Nuclear-fraction proteome of unexposed human BEAS-2B bronchial epithelial cells (1 to 255 of 3580)

BEAS-2B is an immortalized human bronchial epithelial cell line used to study airway responses to air pollution. Cells grown for 24 hours in medium alone were separated into cytoplasmic and nuclear extracts with a detergent-based kit. This page covers the nuclear extract.

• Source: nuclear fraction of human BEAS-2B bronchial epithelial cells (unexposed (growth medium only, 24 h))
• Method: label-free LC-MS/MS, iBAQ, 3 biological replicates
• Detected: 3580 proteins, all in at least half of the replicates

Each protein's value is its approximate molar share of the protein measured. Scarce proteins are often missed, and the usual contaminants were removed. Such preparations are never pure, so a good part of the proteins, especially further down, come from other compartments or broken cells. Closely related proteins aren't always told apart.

ACTG1 (Actin, cytoplasmic 2) [P63261]: 3.6%, usual location: cytoplasm and cytoskeleton; NPM1 (Nucleophosmin) [P06748]: 2.9%, usual location: nucleus and nucleolus; ANXA2/ANXA2P2 (Annexin A2) [P07355]: 2.5%, usual location: secreted and extracellular space; HNRNPK (Heterogeneous nuclear ribonucleoprotein K) [P61978]: 1.6%, usual location: cytoplasm and nucleus; EEF1A1/EEF1A1P5/EEF1A2 (Elongation factor 1-alpha 1) [P68104]: 1.5%, usual location: cytoplasm and nucleus; LMNA (Prelamin-A/C) [P02545]: 1.4%, usual location: nucleus and nucleoplasm; H1-2 (Histone H1.2) [P16403]: 1.4%, usual location: nucleus and chromosome; VIM (Vimentin) [P08670]: 1.2%, usual location: cytoplasm and cytoskeleton; HNRNPA1/HNRNPA1L2 (Heterogeneous nuclear ribonucleoprotein A1) [P09651]: 1.1%, usual location: nucleus and cytoplasm; TUBA1C (Tubulin alpha-1C chain) [Q9BQE3]: 0.99%, usual location: cytoplasm and cytoskeleton; KRT18 (Keratin, type I cytoskeletal 18) [P05783]: 0.95%, usual location: nucleus and cytoplasm; HSPA8 (Heat shock cognate 71 kDa protein) [P11142]: 0.83%, usual location: cytoplasm and melanosome; NONO (Non-POU domain-containing octamer-binding protein) [Q15233]: 0.83%, usual location: nucleus and nucleolus; RPL22 (Large ribosomal subunit protein eL22) [P35268]: 0.73%, usual location: cytoplasm; HNRNPA2B1 (Heterogeneous nuclear ribonucleoproteins A2/B1) [P22626]: 0.71%, usual location: nucleus and nucleoplasm; TUBB4B (Tubulin beta-4B chain) [P68371]: 0.68%, usual location: cytoplasm and cytoskeleton.
H1-5 (Histone H1.5) [P16401]: 0.63%, usual location: nucleus and chromosome; HNRNPD (Heterogeneous nuclear ribonucleoprotein D0) [Q14103]: 0.62%, usual location: nucleus and cytoplasm; NCL (Nucleolin) [P19338]: 0.61%, usual location: nucleus and nucleolus; SFPQ (Splicing factor, proline- and glutamine-rich) [P23246]: 0.55%, usual location: nucleus and cytoplasm; HNRNPH1 (Heterogeneous nuclear ribonucleoprotein H) [P31943]: 0.53%, usual location: nucleus and nucleoplasm; HMGB1 (High mobility group protein B1) [P09429]: 0.52%, usual location: nucleus and chromosome; DDX39B (Spliceosome RNA helicase DDX39B) [Q13838]: 0.52%, usual location: nucleus and cytoplasm; UBA52/RPS27A/UBB/… (Ubiquitin-ribosomal protein eL40 fusion protein) [P62987]: 0.51%, usual location: cytoplasm and nucleus; PTMA (Prothymosin alpha) [P06454]: 0.49%, usual location: nucleus; MYL6 (Myosin light polypeptide 6) [P60660]: 0.47%; DDX5 (Probable ATP-dependent RNA helicase DDX5) [P17844]: 0.47%, usual location: nucleus and nucleolus; XRCC6 (X-ray repair cross-complementing protein 6) [P12956]: 0.47%, usual location: nucleus and chromosome; SET (Protein SET) [Q01105]: 0.45%, usual location: cytoplasm and cytosol; YWHAE (14-3-3 protein epsilon) [P62258]: 0.43%, usual location: nucleus and cytoplasm; MYL12A/MYL12B (Myosin regulatory light chain 12A) [P19105]: 0.42%; DEK (Protein DEK) [P35659]: 0.4%, usual location: nucleus.
MSN (Moesin) [P26038]: 0.39%, usual location: cell membrane and cytoplasm; EEF1D (Elongation factor 1-delta) [P29692]: 0.39%, usual location: nucleus; RBBP4 (Histone-binding protein RBBP4) [Q09028]: 0.38%, usual location: nucleus and chromosome; HMGB3 (High mobility group protein B3) [O15347]: 0.37%, usual location: nucleus and chromosome; CALM3/CALM2/CALM1 (Calmodulin-3) [P0DP25]: 0.37%, usual location: cytoplasm and cytoskeleton; MYH9 (Myosin-9) [P35579]: 0.37%, usual location: cytoplasm and cytoskeleton; TPT1 (Translationally-controlled tumor protein) [P13693]: 0.37%, usual location: cytoplasm; ENO1 (Alpha-enolase) [P06733]: 0.36%, usual location: cytoplasm and cell membrane; TOP1 (DNA topoisomerase 1) [P11387]: 0.36%, usual location: nucleus and nucleolus; SNRPF (Small nuclear ribonucleoprotein F) [P62306]: 0.36%, usual location: cytoplasm and cytosol; TRIM28 (Transcription intermediary factor 1-beta) [Q13263]: 0.35%, usual location: nucleus; SNRPD1 (Small nuclear ribonucleoprotein Sm D1) [P62314]: 0.35%, usual location: cytoplasm and cytosol; LMNB1 (Lamin-B1) [P20700]: 0.35%, usual location: nucleus; RPL18 (Large ribosomal subunit protein eL18) [Q07020]: 0.35%, usual location: cytoplasm and cytosol; EIF4A1 (Eukaryotic initiation factor 4A-I) [P60842]: 0.35%, usual location: cytoplasm and perinuclear region; HNRNPU (Heterogeneous nuclear ribonucleoprotein U) [Q00839]: 0.35%, usual location: nucleus and chromosome.
FLNA (Filamin-A) [P21333]: 0.34%, usual location: cytoplasm and cell cortex; HSP90AB1 (Heat shock protein HSP 90-beta) [P08238]: 0.33%, usual location: cytoplasm and melanosome; KHDRBS1 (KH domain-containing, RNA-binding, signal transduction-associated protein 1) [Q07666]: 0.33%, usual location: nucleus and cytoplasm; ILF2 (Interleukin enhancer-binding factor 2) [Q12905]: 0.33%, usual location: nucleus and nucleolus; SRSF2 (Serine/arginine-rich splicing factor 2) [Q01130]: 0.32%, usual location: nucleus and nucleoplasm; HNRNPA3 (Heterogeneous nuclear ribonucleoprotein A3) [P51991]: 0.32%, usual location: nucleus; U2AF2 (Splicing factor U2AF 65 kDa subunit) [P26368]: 0.32%, usual location: nucleus; CFL1 (Cofilin-1) [P23528]: 0.32%, usual location: nucleus and cytoplasm; RAN (GTP-binding nuclear protein Ran) [P62826]: 0.31%, usual location: nucleus and cytoplasm; YWHAZ (14-3-3 protein zeta/delta) [P63104]: 0.31%, usual location: cytoplasm and melanosome; GAPDH (Glyceraldehyde-3-phosphate dehydrogenase) [P04406]: 0.31%, usual location: cytoplasm and cytosol; ACTN4 (Alpha-actinin-4) [O43707]: 0.31%, usual location: nucleus and cytoplasm; HNRNPR (Heterogeneous nuclear ribonucleoprotein R) [O43390]: 0.3%, usual location: nucleus and microsome; RPL6 (Large ribosomal subunit protein eL6) [Q02878]: 0.3%, usual location: cytoplasm and cytosol; HMGB2 (High mobility group protein B2) [P26583]: 0.3%, usual location: nucleus and chromosome; AHNAK (Neuroblast differentiation-associated protein AHNAK) [Q09666]: 0.29%, usual location: nucleus.
EEF1B2 (Elongation factor 1-beta) [P24534]: 0.29%; CAVIN1 (Caveolae-associated protein 1) [Q6NZI2]: 0.29%, usual location: membrane and caveola; EZR (Ezrin) [P15311]: 0.29%, usual location: apical cell membrane and cell projection; RPL23A (Large ribosomal subunit protein uL23) [P62750]: 0.29%, usual location: cytoplasm and nucleus; HSPA5 (Endoplasmic reticulum chaperone BiP) [P11021]: 0.28%, usual location: endoplasmic reticulum and melanosome; XRCC5 (X-ray repair cross-complementing protein 5) [P13010]: 0.28%, usual location: nucleus and nucleolus; EEF1G (Elongation factor 1-gamma) [P26641]: 0.28%; SNRPE (Small nuclear ribonucleoprotein E) [P62304]: 0.27%, usual location: cytoplasm and cytosol; RPL9 (Large ribosomal subunit protein uL6) [P32969]: 0.26%, usual location: cytoplasm; PARP1 (Poly [ADP-ribose] polymerase 1) [P09874]: 0.25%, usual location: chromosome and nucleus; SEPTIN9 (Septin-9) [Q9UHD8]: 0.25%, usual location: cytoplasm and cytoskeleton; ILF3 (Interleukin enhancer-binding factor 3) [Q12906]: 0.25%, usual location: nucleus and nucleolus; RPSA/RPSA2 (Small ribosomal subunit protein uS2) [P08865]: 0.25%, usual location: cell membrane and cytoplasm; TMPO (Lamina-associated polypeptide 2, isoform alpha) [P42166]: 0.25%, usual location: nucleus and chromosome; RPL7A (Large ribosomal subunit protein eL8) [P62424]: 0.24%, usual location: cytoplasm; FAM98B (Protein FAM98B) [Q52LJ0]: 0.24%, usual location: nucleus and cytoplasm.
PA2G4 (Proliferation-associated protein 2G4) [Q9UQ80]: 0.24%, usual location: cytoplasm and nucleus; HNRNPC (Heterogeneous nuclear ribonucleoproteins C1/C2) [P07910]: 0.24%, usual location: nucleus; PKM (Pyruvate kinase PKM) [P14618]: 0.24%, usual location: cytoplasm and nucleus; DDX17 (Probable ATP-dependent RNA helicase DDX17) [Q92841]: 0.23%, usual location: nucleus and nucleolus; HNRNPM (Heterogeneous nuclear ribonucleoprotein M) [P52272]: 0.23%, usual location: nucleus and nucleolus; PPIB (Peptidyl-prolyl cis-trans isomerase B) [P23284]: 0.23%, usual location: virion and endoplasmic reticulum; RCC1 (Regulator of chromosome condensation) [P18754]: 0.23%, usual location: nucleus and chromosome; RPLP0/RPLP0P6 (Large ribosomal subunit protein uL10) [P05388]: 0.22%, usual location: nucleus and cytoplasm; DHX9 (ATP-dependent RNA helicase A) [Q08211]: 0.22%, usual location: nucleus and nucleoplasm; EEF2 (Elongation factor 2) [P13639]: 0.22%, usual location: cytoplasm and nucleus; RPL35 (Large ribosomal subunit protein uL29) [P42766]: 0.22%, usual location: cytoplasm; EIF5A/EIF5AL1 (Eukaryotic translation initiation factor 5A-1) [P63241]: 0.22%, usual location: cytoplasm and nucleus; MATR3 (Matrin-3) [P43243]: 0.21%, usual location: nucleus; RPL4 (Large ribosomal subunit protein uL4) [P36578]: 0.21%, usual location: cytoplasm; API5 (Apoptosis inhibitor 5) [Q9BZZ5]: 0.21%, usual location: nucleus and cytoplasm; TUBB (Tubulin beta chain) [P07437]: 0.21%, usual location: cytoplasm and cytoskeleton.
PSIP1 (PC4 and SFRS1-interacting protein) [O75475]: 0.21%, usual location: nucleus; RPL19 (Large ribosomal subunit protein eL19) [P84098]: 0.2%, usual location: cytoplasm; RPS8 (Small ribosomal subunit protein eS8) [P62241]: 0.2%, usual location: cytoplasm and membrane; PPP1CA (Serine/threonine-protein phosphatase PP1-alpha catalytic subunit) [P62136]: 0.2%, usual location: cytoplasm and nucleus; RPL13 (Large ribosomal subunit protein eL13) [P26373]: 0.2%, usual location: cytoplasm; SEPTIN7 (Septin-7) [Q16181]: 0.19%, usual location: cytoplasm and chromosome; PUF60 (Poly(U)-binding-splicing factor PUF60) [Q9UHX1]: 0.19%, usual location: nucleus; RPL36 (Large ribosomal subunit protein eL36) [Q9Y3U8]: 0.19%, usual location: cytoplasm and cytosol; RACK1 (Small ribosomal subunit protein RACK1) [P63244]: 0.19%, usual location: cell membrane and cytoplasm; H2BC13/H2BC14/H2BC15/… (Histone H2B type 1-L) [Q99880]: 0.19%, usual location: nucleus and chromosome; HNRNPA0 (Heterogeneous nuclear ribonucleoprotein A0) [Q13151]: 0.19%, usual location: nucleus; SYNCRIP (Heterogeneous nuclear ribonucleoprotein Q) [O60506]: 0.19%, usual location: cytoplasm and microsome; PLEC (Plectin) [Q15149]: 0.18%, usual location: cytoplasm and cytoskeleton; PRPF19 (Pre-mRNA-processing factor 19) [Q9UMS4]: 0.18%, usual location: nucleus and nucleoplasm; GTF2I (General transcription factor II-I) [P78347]: 0.18%, usual location: cytoplasm and nucleus; U2AF1 (Splicing factor U2AF 35 kDa subunit) [Q01081]: 0.18%, usual location: nucleus.
SEPTIN2 (Septin-2) [Q15019]: 0.18%, usual location: cytoplasm and cytoskeleton; TARDBP (TAR DNA-binding protein 43) [Q13148]: 0.18%, usual location: nucleus and cytoplasm; FLNB (Filamin-B) [O75369]: 0.18%, usual location: cytoplasm and cell cortex; DDX21 (Nucleolar RNA helicase 2) [Q9NR30]: 0.18%, usual location: nucleus and nucleolus; ACTA1/ACTC1/ACTG2/… (Actin, alpha skeletal muscle) [P68133]: 0.17%, usual location: cytoplasm and cytoskeleton; RPS7 (Small ribosomal subunit protein eS7) [P62081]: 0.17%, usual location: cytoplasm and cytoskeleton; RPS3 (Small ribosomal subunit protein uS3) [P23396]: 0.17%, usual location: cytoplasm and nucleus; PTBP1 (Polypyrimidine tract-binding protein 1) [P26599]: 0.17%, usual location: nucleus; HSPD1 (60 kDa heat shock protein, mitochondrial) [P10809]: 0.17%, usual location: mitochondrion; APEX1 (DNA repair nuclease/redox regulator APEX1) [P27695]: 0.16%, usual location: nucleus and nucleolus; SEPTIN11 (Septin-11) [Q9NVA2]: 0.16%, usual location: cytoplasm and cytoskeleton; HSPA1B/HSPA1A (Heat shock 70 kDa protein 1B) [P0DMV9]: 0.16%, usual location: cytoplasm and cytoskeleton; BUB3 (Mitotic checkpoint protein BUB3) [O43684]: 0.16%, usual location: nucleus and chromosome; SRSF1 (Serine/arginine-rich splicing factor 1) [Q07955]: 0.16%, usual location: cytoplasm and nucleus; FUS (RNA-binding protein FUS) [P35637]: 0.16%, usual location: nucleus; RPL7 (Large ribosomal subunit protein uL30) [P18124]: 0.16%, usual location: cytoplasm.
YWHAB (14-3-3 protein beta/alpha) [P31946]: 0.16%, usual location: cytoplasm and melanosome; HNRNPL (Heterogeneous nuclear ribonucleoprotein L) [P14866]: 0.16%, usual location: nucleus and nucleoplasm; RPS9 (Small ribosomal subunit protein uS4) [P46781]: 0.16%, usual location: cytoplasm and nucleus; HNRNPF (Heterogeneous nuclear ribonucleoprotein F) [P52597]: 0.16%, usual location: nucleus and nucleoplasm; SNRNP70 (U1 small nuclear ribonucleoprotein 70 kDa) [P08621]: 0.15%, usual location: nucleus and nucleoplasm; LMNB2 (Lamin-B2) [Q03252]: 0.15%, usual location: nucleus; RPL14 (Large ribosomal subunit protein eL14) [P50914]: 0.15%, usual location: cytoplasm; RPL13A/RPL13AP3 (Large ribosomal subunit protein uL13) [P40429]: 0.15%, usual location: cytoplasm; CBX3 (Chromobox protein homolog 3) [Q13185]: 0.15%, usual location: nucleus; RPS6 (Small ribosomal subunit protein eS6) [P62753]: 0.15%, usual location: cytoplasm and nucleus; RPL26L1/RPL26 (Ribosomal protein uL24-like) [Q9UNX3]: 0.15%; PRKDC (DNA-dependent protein kinase catalytic subunit) [P78527]: 0.15%, usual location: nucleus and nucleolus; SLC25A6 (ADP/ATP translocase 3) [P12236]: 0.14%, usual location: mitochondrion and membrane; SPTAN1 (Spectrin alpha chain, non-erythrocytic 1) [Q13813]: 0.14%, usual location: cytoplasm and cytoskeleton; RBM39 (RNA-binding protein 39) [Q14498]: 0.14%, usual location: nucleus; TUBB2A/TUBB2B (Tubulin beta-2A chain) [Q13885]: 0.14%, usual location: cytoplasm and cytoskeleton.
HNRNPAB (Heterogeneous nuclear ribonucleoprotein A/B) [Q99729]: 0.14%, usual location: nucleus and cytoplasm; KPNB1 (Importin subunit beta-1) [Q14974]: 0.14%, usual location: cytoplasm and nucleus; PCBP2 (Poly(rC)-binding protein 2) [Q15366]: 0.14%, usual location: nucleus and cytoplasm; CPSF6 (Cleavage and polyadenylation specificity factor subunit 6) [Q16630]: 0.13%, usual location: nucleus and nucleoplasm; YBX1 (Y-box-binding protein 1) [P67809]: 0.13%, usual location: cytoplasm and nucleus; PDIA3 (Protein disulfide-isomerase A3) [P30101]: 0.13%, usual location: endoplasmic reticulum and melanosome; TKT (Transketolase) [P29401]: 0.13%; SRSF6 (Serine/arginine-rich splicing factor 6) [Q13247]: 0.13%, usual location: nucleus; MCM3 (DNA replication licensing factor MCM3) [P25205]: 0.13%, usual location: nucleus and chromosome; SPTBN1 (Spectrin beta chain, non-erythrocytic 1) [Q01082]: 0.13%, usual location: cytoplasm and cytoskeleton; G3BP1 (Ras GTPase-activating protein-binding protein 1) [Q13283]: 0.13%, usual location: cytoplasm and cytosol; HSP90AA1 (Heat shock protein HSP 90-alpha) [P07900]: 0.13%, usual location: nucleus and cytoplasm; ACTR2 (Actin-related protein 2) [P61160]: 0.13%, usual location: cytoplasm and cytoskeleton; RPL29 (Large ribosomal subunit protein eL29) [P47914]: 0.13%, usual location: cytoplasm; SRSF7 (Serine/arginine-rich splicing factor 7) [Q16629]: 0.12%, usual location: nucleus and cytoplasm; SNRPD3 (Small nuclear ribonucleoprotein Sm D3) [P62318]: 0.12%, usual location: cytoplasm and cytosol.
H1-10 (Histone H1.10) [Q92522]: 0.12%, usual location: nucleus and chromosome; MCM7 (DNA replication licensing factor MCM7) [P33993]: 0.12%, usual location: nucleus and chromosome; TXN (Thioredoxin) [P10599]: 0.12%, usual location: nucleus and cytoplasm; MCM5 (DNA replication licensing factor MCM5) [P33992]: 0.12%, usual location: nucleus and chromosome; RPL15 (Large ribosomal subunit protein eL15) [P61313]: 0.12%, usual location: cytoplasm; ANP32A (Acidic leucine-rich nuclear phosphoprotein 32 family member A) [P39687]: 0.12%, usual location: nucleus and cytoplasm; H4C1 (Histone H4) [P62805]: 0.12%, usual location: nucleus and chromosome; LDHB (L-lactate dehydrogenase B chain) [P07195]: 0.12%, usual location: cytoplasm and mitochondrion; ATP5F1A (ATP synthase F(1) complex subunit alpha, mitochondrial) [P25705]: 0.12%, usual location: mitochondrion and cell membrane; HSD17B4 (Peroxisomal multifunctional enzyme type 2) [P51659]: 0.12%, usual location: peroxisome; PDIA6 (Protein disulfide-isomerase A6) [Q15084]: 0.12%, usual location: endoplasmic reticulum and cell membrane; RPL39P5/RPL39 (Putative ribosomal protein eL39-like 5) [Q59GN2]: 0.11%; EIF4A3 (Eukaryotic initiation factor 4A-III) [P38919]: 0.11%, usual location: nucleus and cytoplasm; FSCN1 (Fascin) [Q16658]: 0.11%, usual location: cytoplasm and cytosol; CAPRIN1 (Caprin-1) [Q14444]: 0.11%, usual location: cytoplasm and cytoplasmic ribonucleoprotein granule; ATP5F1B (ATP synthase F(1) complex subunit beta, mitochondrial) [P06576]: 0.11%, usual location: mitochondrion.
RPL27A (Large ribosomal subunit protein uL15) [P46776]: 0.11%, usual location: cytoplasm; C1QBP (Complement component 1 Q subcomponent-binding protein, mitochondrial) [Q07021]: 0.11%, usual location: mitochondrion and nucleus; ARPC2 (Actin-related protein 2/3 complex subunit 2) [O15144]: 0.11%, usual location: cytoplasm and cytoskeleton; ACTN1 (Alpha-actinin-1) [P12814]: 0.11%, usual location: cytoplasm and cytoskeleton; HSPA6 (Heat shock 70 kDa protein 6) [P17066]: 0.11%; KPNA2 (Importin subunit alpha-1) [P52292]: 0.11%, usual location: cytoplasm and nucleus; PSPC1 (Paraspeckle component 1) [Q8WXF1]: 0.11%, usual location: nucleus and nucleolus; ARPC4 (Actin-related protein 2/3 complex subunit 4) [P59998]: 0.11%, usual location: cytoplasm and cytoskeleton; NUMA1 (Nuclear mitotic apparatus protein 1) [Q14980]: 0.11%, usual location: nucleus and nucleoplasm; CSRP1 (Cysteine and glycine-rich protein 1) [P21291]: 0.11%, usual location: nucleus; RPL5 (Large ribosomal subunit protein uL18) [P46777]: 0.11%, usual location: cytoplasm and nucleus; H1-1 (Histone H1.1) [Q02539]: 0.11%, usual location: nucleus and chromosome; FEN1 (Flap endonuclease 1) [P39748]: 0.11%, usual location: nucleus and nucleolus; RPL10A (Large ribosomal subunit protein uL1) [P62906]: 0.1%, usual location: cytoplasm; VDAC1 (Non-selective voltage-gated ion channel VDAC1) [P21796]: 0.1%, usual location: mitochondrion and cell membrane; DYNC1H1 (Cytoplasmic dynein 1 heavy chain 1) [Q14204]: 0.1%, usual location: cytoplasm and cytoskeleton.
YWHAQ (14-3-3 protein theta) [P27348]: 0.1%, usual location: cytoplasm; SLC25A3 (Solute carrier family 25 member 3) [Q00325]: 0.1%, usual location: mitochondrion; MCM2 (DNA replication licensing factor MCM2) [P49736]: 0.1%, usual location: nucleus and chromosome; EIF2S1 (Eukaryotic translation initiation factor 2 subunit 1) [P05198]: 0.1%, usual location: cytoplasm and stress granule; EIF6 (Eukaryotic translation initiation factor 6) [P56537]: 0.099%, usual location: cytoplasm and nucleus; CALD1 (Caldesmon) [Q05682]: 0.099%, usual location: cytoplasm and cytoskeleton; GDI2 (Rab GDP dissociation inhibitor beta) [P50395]: 0.097%, usual location: cytoplasm and membrane; HSPA9 (Stress-70 protein, mitochondrial) [P38646]: 0.097%, usual location: mitochondrion and nucleus; MAPRE1 (Microtubule-associated protein RP/EB family member 1) [Q15691]: 0.096%, usual location: cytoplasm and cytoskeleton; ACTR3 (Actin-related protein 3) [P61158]: 0.096%, usual location: cytoplasm and cytoskeleton; SF3B3 (Splicing factor 3B subunit 3) [Q15393]: 0.095%, usual location: nucleus; RBM14 (RNA-binding protein 14) [Q96PK6]: 0.095%, usual location: nucleus and nucleolus; SF3A3 (Splicing factor 3A subunit 3) [Q12874]: 0.094%, usual location: nucleus; SF3A1 (Splicing factor 3A subunit 1) [Q15459]: 0.094%, usual location: nucleus; HSP90B1 (Endoplasmin) [P14625]: 0.093%, usual location: endoplasmic reticulum and sarcoplasmic reticulum lumen; DYNC1I2 (Cytoplasmic dynein 1 intermediate chain 2) [Q13409]: 0.093%, usual location: cytoplasm and cytoskeleton.
ANXA5 (Annexin A5) [P08758]: 0.093%; EFTUD2 (116 kDa U5 small nuclear ribonucleoprotein component) [Q15029]: 0.093%, usual location: nucleus; RANGAP1 (Ran GTPase-activating protein 1) [P46060]: 0.091%, usual location: cytoplasm and nucleus; DAD1 (Dolichyl-diphosphooligosaccharide--protein glycosyltransferase subunit DAD1) [P61803]: 0.091%, usual location: endoplasmic reticulum; HP1BP3 (Heterochromatin protein 1-binding protein 3) [Q5SSJ5]: 0.09%, usual location: nucleus and chromosome; RPS25 (Small ribosomal subunit protein eS25) [P62851]: 0.09%, usual location: cytoplasm; RPLP2 (Large ribosomal subunit protein P2) [P05387]: 0.089%; CDC5L (Cell division cycle 5-like protein) [Q99459]: 0.089%, usual location: nucleus and cytoplasm; RPS17 (Small ribosomal subunit protein eS17) [P08708]: 0.089%, usual location: cytoplasm and nucleus; EFHD2 (EF-hand domain-containing protein D2) [Q96C19]: 0.088%, usual location: membrane raft; ACTL6A (Actin-like protein 6A) [O96019]: 0.088%, usual location: nucleus; EIF4H (Eukaryotic translation initiation factor 4H) [Q15056]: 0.087%, usual location: cytoplasm and perinuclear region; RPL31 (Large ribosomal subunit protein eL31) [P62899]: 0.087%, usual location: cytoplasm; LUC7L3 (Luc7-like protein 3) [O95232]: 0.087%, usual location: nucleus; CLTC (Clathrin heavy chain 1) [Q00610]: 0.086%, usual location: cytoplasmic vesicle membrane and membrane; LDHA (L-lactate dehydrogenase A chain) [P00338]: 0.086%, usual location: cytoplasm.
DAZAP1 (DAZ-associated protein 1) [Q96EP5]: 0.086%, usual location: cytoplasm and nucleus; SUB1 (Activated RNA polymerase II transcriptional coactivator p15) [P53999]: 0.086%, usual location: nucleus; ARHGDIA (Rho GDP-dissociation inhibitor 1) [P52565]: 0.085%, usual location: cytoplasm; RUVBL1 (RuvB-like 1) [Q9Y265]: 0.085%, usual location: nucleus and nucleoplasm; MT-CO2 (Cytochrome c oxidase subunit 2) [P00403]: 0.084%, usual location: mitochondrion; PCNA (Proliferating cell nuclear antigen) [P12004]: 0.084%, usual location: nucleus; RPN2 (Dolichyl-diphosphooligosaccharide--protein glycosyltransferase subunit 2) [P04844]: 0.084%, usual location: endoplasmic reticulum; RPS26/RPS26P11 (Small ribosomal subunit protein eS26) [P62854]: 0.083%, usual location: cytoplasm and cytosol; RPL24 (Large ribosomal subunit protein eL24) [P83731]: 0.083%, usual location: cytoplasm; RUVBL2 (RuvB-like 2) [Q9Y230]: 0.083%, usual location: nucleus and nucleoplasm; TPR (Nucleoprotein TPR) [P12270]: 0.083%, usual location: nucleus and nuclear pore complex; CIRBP (Cold-inducible RNA-binding protein) [Q14011]: 0.083%, usual location: nucleus and nucleoplasm; PABPN1 (Polyadenylate-binding protein 2) [Q86U42]: 0.083%, usual location: nucleus and cytoplasm; RAC1 (Ras-related C3 botulinum toxin substrate 1) [P63000]: 0.083%, usual location: cell membrane and melanosome; RPL8 (Large ribosomal subunit protein uL2) [P62917]: 0.082%, usual location: cytoplasm; SNRNP200 (U5 small nuclear ribonucleoprotein 200 kDa helicase) [O75643]: 0.082%, usual location: nucleus.
SND1 (Staphylococcal nuclease domain-containing protein 1) [Q7KZF4]: 0.082%, usual location: cytoplasm and nucleus; MCM4 (DNA replication licensing factor MCM4) [P33991]: 0.082%, usual location: nucleus and chromosome; RPN1 (Dolichyl-diphosphooligosaccharide--protein glycosyltransferase subunit 1) [P04843]: 0.081%, usual location: endoplasmic reticulum and melanosome; P4HB (Protein disulfide-isomerase) [P07237]: 0.081%, usual location: endoplasmic reticulum and melanosome; RPS18 (Small ribosomal subunit protein uS13) [P62269]: 0.081%, usual location: cytoplasm; MCM6 (DNA replication licensing factor MCM6) [Q14566]: 0.08%, usual location: nucleus and chromosome; SERPINH1 (Serpin H1) [P50454]: 0.08%, usual location: endoplasmic reticulum; RPL21 (Large ribosomal subunit protein eL21) [P46778]: 0.08%, usual location: cytoplasm and cytosol; AP2B1 (AP-2 complex subunit beta) [P63010]: 0.08%, usual location: cell membrane and membrane; ETF1 (Eukaryotic peptide chain release factor subunit 1) [P62495]: 0.079%, usual location: cytoplasm; DNAJC9 (DnaJ homolog subfamily C member 9) [Q8WXX5]: 0.079%, usual location: nucleus and cytoplasm; RPL3 (Large ribosomal subunit protein uL3) [P39023]: 0.079%, usual location: nucleus and nucleolus; CAPZA1 (F-actin-capping protein subunit alpha-1) [P52907]: 0.079%, usual location: cytoplasm and cytoskeleton; HARS1 (Histidine--tRNA ligase, cytoplasmic) [P12081]: 0.079%, usual location: cytoplasm; RCC2 (Protein RCC2) [Q9P258]: 0.078%, usual location: nucleus and nucleolus.

Typical nuclear proteins rank high, including nucleophosmin, lamin A/C, linker histones H1.2 and H1.5, many hnRNPs, and the paraspeckle proteins NONO and SFPQ. Actin, annexin A2, vimentin and keratin 18 are also abundant. This reflects cytoskeletal material that co-sediments with nuclei in this kind of crude extraction, so the fraction is enriched for nuclei rather than pure.